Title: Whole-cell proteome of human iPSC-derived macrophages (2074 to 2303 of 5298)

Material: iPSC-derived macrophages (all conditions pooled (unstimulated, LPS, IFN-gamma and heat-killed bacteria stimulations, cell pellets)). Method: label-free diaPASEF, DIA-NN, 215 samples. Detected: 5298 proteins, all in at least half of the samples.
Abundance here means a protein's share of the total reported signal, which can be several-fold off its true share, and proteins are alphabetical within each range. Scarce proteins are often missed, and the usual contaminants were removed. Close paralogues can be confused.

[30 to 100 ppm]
ABCD1 (ATP-binding cassette sub-family D member 1); ABCF3 (ATP-binding cassette sub-family F member 3); ACTR1B (Beta-centractin); ADSL (Adenylosuccinate lyase); ALDH18A1 (Delta-1-pyrroline-5-carboxylate synthase); ALOX5 (Polyunsaturated fatty acid 5-lipoxygenase); APIP (Methylthioribulose-1-phosphate dehydratase); APOD (Apolipoprotein D); APPL1 (DCC-interacting protein 13-alpha); ARFGAP1 (ADP-ribosylation factor GTPase-activating protein 1); ARHGAP27 (Rho GTPase-activating protein 27); ARHGEF10L (Rho guanine nucleotide exchange factor 10-like protein); ARL6IP4 (ADP-ribosylation factor-like protein 6-interacting protein 4); ATG4C (Cysteine protease ATG4C); ATP1B3 (Sodium/potassium-transporting ATPase subunit beta-3); ATP5MJ (ATP synthase F(0) complex subunit j, mitochondrial); AUP1 (Lipid droplet-regulating VLDL assembly factor AUP1); BAG6 (Large proline-rich protein BAG6); BANF1 (Barrier-to-autointegration factor); BAZ1B (Tyrosine-protein kinase BAZ1B).
C8orf82 (UPF0598 protein C8orf82); CARD9 (Caspase recruitment domain-containing protein 9); CBR3 (Carbonyl reductase [NADPH] 3); CBX3 (Chromobox protein homolog 3); CD180 (CD180 antigen); CD300A (CMRF35-like molecule 8); CD68 (Macrosialin); CDC42BPB (Serine/threonine-protein kinase MRCK beta); CDK5RAP3 (CDK5 regulatory subunit-associated protein 3); CEP170 (Centrosomal protein of 170 kDa); CHMP2A (Charged multivesicular body protein 2a); CLEC3B (Tetranectin); CLN5 (Bis(monoacylglycero)phosphate synthase CLN5); COLEC12 (Collectin-12); COMMD10 (COMM domain-containing protein 10); COPE (Coatomer subunit epsilon); CPSF6 (Cleavage and polyadenylation specificity factor subunit 6); CSNK2A1 (Casein kinase II subunit alpha); CUL5 (Cullin-5); CXorf38 (Uncharacterized protein CXorf38).
CYP1B1 (Cytochrome P450 1B1); DARS2 (Aspartate--tRNA ligase, mitochondrial); DAZAP1 (DAZ-associated protein 1); DCK (Deoxycytidine kinase); DCTD (Deoxycytidylate deaminase); DCUN1D1 (DCN1-like protein 1); DDX39A (ATP-dependent RNA helicase DDX39A); DHRS1 (Dehydrogenase/reductase SDR family member 1); DIAPH2 (Protein diaphanous homolog 2); DKC1 (H/ACA ribonucleoprotein complex subunit DKC1); DMAC1 (Distal membrane-arm assembly complex protein 1); DNAJB4 (DnaJ homolog subfamily B member 4); DNAJC11 (DnaJ homolog subfamily C member 11); DOCK11 (Dedicator of cytokinesis protein 11); DOK3 (Docking protein 3); DUSP23 (Dual specificity protein phosphatase 23); EIF2B2 (Translation initiation factor eIF2B subunit beta); EIF2B3 (Translation initiation factor eIF2B subunit gamma); EIF2B4 (Translation initiation factor eIF2B subunit delta); EIF2B5 (Translation initiation factor eIF2B subunit epsilon).
EIF4G3 (Eukaryotic translation initiation factor 4 gamma 3); EMC2 (ER membrane protein complex subunit 2); ENG (Endoglin); EPS8 (Epidermal growth factor receptor kinase substrate 8); ERI3 (ERI1 exoribonuclease 3); ERLIN1 (Erlin-1); EXOC6 (Exocyst complex component 6); EXOC7 (Exocyst complex component 7); EXOSC1 (Exosome complex component CSL4); FAF1 (FAS-associated factor 1); FAM98B (Protein FAM98B); FES (Tyrosine-protein kinase Fes/Fps); FGD2 (FYVE, RhoGEF and PH domain-containing protein 2); FYTTD1 (UAP56-interacting factor); GBP2 (Guanylate-binding protein 2); GIMAP5 (GTPase IMAP family member 5); GMPS (GMP synthase [glutamine-hydrolyzing]); GNAS (Guanine nucleotide-binding protein G(s) subunit alpha isoforms short); GNPTG (N-acetylglucosamine-1-phosphotransferase subunit gamma); GOLGA7 (Golgin subfamily A member 7).
GPAA1 (GPI-anchor transamidase component GPAA1); GTF2I (General transcription factor II-I); H6PD (GDH/6PGL endoplasmic bifunctional protein); HDGFL2 (Hepatoma-derived growth factor-related protein 2); HERC4 (Probable E3 ubiquitin-protein ligase HERC4); HMOX2 (Heme oxygenase 2); HUWE1 (E3 ubiquitin-protein ligase HUWE1); IDI1 (Isopentenyl-diphosphate Delta-isomerase 1); IFIT5 (Interferon-induced protein with tetratricopeptide repeats 5); ITGAV (Integrin alpha-V); L3HYPDH (Trans-3-hydroxy-L-proline dehydratase); LANCL1 (Glutathione S-transferase LANCL1); LCMT1 (Leucine carboxyl methyltransferase 1); LNPEP (Leucyl-cystinyl aminopeptidase); LRRK1 (Leucine-rich repeat serine/threonine-protein kinase 1); LSS (Lanosterol synthase); LZIC (Protein LZIC); MAP1LC3A (Microtubule-associated protein 1 light chain 3 alpha); MAP7D1 (MAP7 domain-containing protein 1); MAPKAPK3 (MAP kinase-activated protein kinase 3).
MGAT2 (Alpha-1,6-mannosyl-glycoprotein 2-beta-N-acetylglucosaminyltransferase); MOB2 (MOB kinase activator 2); MPC2 (Mitochondrial pyruvate carrier 2); MPP7 (MAGUK p55 subfamily member 7); MPST (3-mercaptopyruvate sulfurtransferase); MRPL12 (Large ribosomal subunit protein bL12m); MRPL15 (Large ribosomal subunit protein uL15m); MRPL24 (Large ribosomal subunit protein uL24m); MRPL40 (Large ribosomal subunit protein mL40); MRPL41 (Large ribosomal subunit protein mL41); MRPL58 (Large ribosomal subunit protein mL62); MRPS2 (Small ribosomal subunit protein uS2m); MRPS27 (Small ribosomal subunit protein mS27); MYOF (Myoferlin); NAGLU (Alpha-N-acetylglucosaminidase); NCK1 (SH2/SH3 adapter protein NCK1); NCLN (BOS complex subunit NCLN); NDUFS4 (NADH dehydrogenase [ubiquinone] iron-sulfur protein 4, mitochondrial); NECTIN2 (Nectin-2); NEMF (Ribosome quality control complex subunit NEMF).
NFKB1 (Nuclear factor NF-kappa-B p105 subunit); NFKB2 (Nuclear factor NF-kappa-B p100 subunit); NMI (N-myc-interactor); NUDT19 (Acyl-coenzyme A diphosphatase NUDT19); NUMA1 (Nuclear mitotic apparatus protein 1); NUP153 (Nuclear pore complex protein Nup153); NUP155 (Nuclear pore complex protein Nup155); OTULINL (Inactive ubiquitin thioesterase OTULINL); PACS1 (Phosphofurin acidic cluster sorting protein 1); PAF1 (RNA polymerase II-associated factor 1 homolog); PAFAH1B3 (Platelet-activating factor acetylhydrolase IB subunit alpha1); PAPSS2 (Bifunctional 3'-phosphoadenosine 5'-phosphosulfate synthase 2); PARP9 (Protein mono-ADP-ribosyltransferase PARP9); PBXIP1 (Pre-B-cell leukemia transcription factor-interacting protein 1); PCCB (Propionyl-CoA carboxylase beta chain, mitochondrial); PDPR (Pyruvate dehydrogenase phosphatase regulatory subunit, mitochondrial); PDS5A (Sister chromatid cohesion protein PDS5 homolog A); PDS5B (Sister chromatid cohesion protein PDS5 homolog B); PDXP (Chronophin); PFAS (Phosphoribosylformylglycinamidine synthase).
PGAM5 (Serine/threonine-protein phosphatase PGAM5, mitochondrial); PGGT1B (Geranylgeranyl transferase type-1 subunit beta); PHF5A (PHD finger-like domain-containing protein 5A); PHPT1 (14 kDa phosphohistidine phosphatase); PIK3C2B (Phosphatidylinositol 4-phosphate 3-kinase C2 domain-containing subunit beta); PIK3CG (Phosphatidylinositol 4,5-bisphosphate 3-kinase catalytic subunit gamma isoform); PIR (Pirin); PLCB3 (1-phosphatidylinositol 4,5-bisphosphate phosphodiesterase beta-3); PML (Protein PML); PMPCB (Mitochondrial-processing peptidase subunit beta); PNPT1 (Polyribonucleotide nucleotidyltransferase 1, mitochondrial); POLD1 (DNA polymerase delta catalytic subunit); POLD2 (DNA polymerase delta subunit 2); POLDIP3 (Polymerase delta-interacting protein 3); PPM1B (Protein phosphatase 1B); PPP3CB (Serine/threonine-protein phosphatase 2B catalytic subunit beta isoform); PPP4R3A (Serine/threonine-protein phosphatase 4 regulatory subunit 3A); PRPF4 (U4/U6 small nuclear ribonucleoprotein Prp4); PRRC1 (Protein PRRC1); PSMB10 (Proteasome subunit beta type-10).
PSMF1 (Proteasome inhibitor PI31 subunit); PTGR1 (Prostaglandin reductase 1); PUDP (Pseudouridine-5'-phosphatase); RAB3GAP1 (Rab3 GTPase-activating protein catalytic subunit); RAB7B (Ras-related protein Rab-7b); RABIF (Guanine nucleotide exchange factor MSS4); RAE1 (mRNA export factor RAE1); RAP2C (Ras-related protein Rap-2c); RASAL3 (RAS protein activator like-3); RBMS1 (RNA-binding motif, single-stranded-interacting protein 1); RER1 (Protein RER1); RHEB (GTP-binding protein Rheb); RHOT2 (Mitochondrial Rho GTPase 2); RIC8A (Chaperone Ric-8A); RIPK2 (Receptor-interacting serine/threonine-protein kinase 2); RSAD2 (S-adenosylmethionine-dependent nucleotide dehydratase RSAD2); SART1 (U4/U6.U5 tri-snRNP-associated protein 1); SCARB1 (Scavenger receptor class B member 1); SCO1 (Protein SCO1 homolog, mitochondrial); SEC11A (Signal peptidase complex catalytic subunit SEC11A).
SEC63 (Translocation protein SEC63 homolog); SETD3 (Actin-histidine N-methyltransferase); SGTA (Small glutamine-rich tetratricopeptide repeat-containing protein alpha); SH3BGRL (Adapter SH3BGRL); SHOC2 (Leucine-rich repeat protein SHOC-2); SIGLEC5 (Sialic acid-binding Ig-like lectin 5); SLC25A4 (ADP/ATP translocase 1); SMARCA5 (SWI/SNF-related matrix-associated actin-dependent regulator of chromatin subfamily A member 5); SMU1 (WD40 repeat-containing protein SMU1); SNX8 (Sorting nexin-8); SPART (Spartin); SRC (Proto-oncogene tyrosine-protein kinase Src); SRSF4 (Serine/arginine-rich splicing factor 4); STAT2 (Signal transducer and activator of transcription 2); STAT5B (Signal transducer and activator of transcription 5B); STAT6 (Signal transducer and activator of transcription 6); STAU1 (Double-stranded RNA-binding protein Staufen homolog 1); STX17 (Syntaxin-17); SURF1 (Surfeit locus protein 1); TAP1 (Antigen peptide transporter 1).
TBC1D15 (TBC1 domain family member 15); TBC1D5 (TBC1 domain family member 5); TERF2 (Telomeric repeat-binding factor 2); TIMM13 (Mitochondrial import inner membrane translocase subunit Tim13); TIMM23 (Mitochondrial import inner membrane translocase subunit Tim23); TIMM50 (Mitochondrial import inner membrane translocase subunit TIM50); TIPRL (TIP41-like protein); TMED2 (Transmembrane emp24 domain-containing protein 2); TMEM214 (Transmembrane protein 214); TMEM63A (Mechanosensitive cation channel TMEM63A); TNPO3 (Transportin-3); TOP2B (DNA topoisomerase 2-beta); TOR1A (Torsin-1A); TOR1AIP2 (Torsin-1A-interacting protein 2); TOR4A (Torsin-4A); TRMT10C (tRNA methyltransferase 10 homolog C); TSFM (Elongation factor Ts, mitochondrial); UBAP2L (Ubiquitin-associated protein 2-like); UBE2E1 (Ubiquitin-conjugating enzyme E2 E1); UNC45A (Protein unc-45 homolog A).
USP39 (Ubiquitin carboxyl-terminal hydrolase 39); USP4 (Ubiquitin carboxyl-terminal hydrolase 4); VBP1 (Prefoldin subunit 3); VPS18 (Vacuolar protein sorting-associated protein 18 homolog); WASHC2A (WASH complex subunit 2A); WDFY4 (WD repeat- and FYVE domain-containing protein 4); WDR11 (WD repeat-containing protein 11); WDR26 (WD repeat-containing protein 26); YTHDF3 (YTH domain-containing family protein 3); ZFP36L1 (mRNA decay activator protein ZFP36L1).